ZEAMMB73_Zm00001d038841 Putative aldehyde dehydrogenase MIS1 in Zea mays

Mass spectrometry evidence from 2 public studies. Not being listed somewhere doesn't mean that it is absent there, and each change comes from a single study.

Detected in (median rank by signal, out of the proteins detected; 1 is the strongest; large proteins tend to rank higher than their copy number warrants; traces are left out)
- root  rank 580 of 2200 (1 study)
- leaf  rank 1200 of 1700 (1 study)

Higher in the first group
- water stress vs well-watered [leaves of drought-tolerant popcorn inbred line L71 (Zea mays var. everta)]: 2.1-fold (n=3)

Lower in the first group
- water stress vs well-watered [leaves of drought-sensitive popcorn inbred line L61 (Zea mays var. everta)]: 4-fold (n=3)